Title: R3HCC1 – R3H domain and coiled-coil containing 1, Gallus gallus

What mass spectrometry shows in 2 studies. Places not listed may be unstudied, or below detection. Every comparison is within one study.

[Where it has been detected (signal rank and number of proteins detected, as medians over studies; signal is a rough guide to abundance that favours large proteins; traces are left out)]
• brain: #1400 of 6300 (1 study)
• DT40 cells: #1200 of 4100 (1 study)

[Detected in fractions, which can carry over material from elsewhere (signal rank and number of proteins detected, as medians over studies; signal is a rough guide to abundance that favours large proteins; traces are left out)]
• DT40 cells, chromatin: #1100 of 4200 (1 study)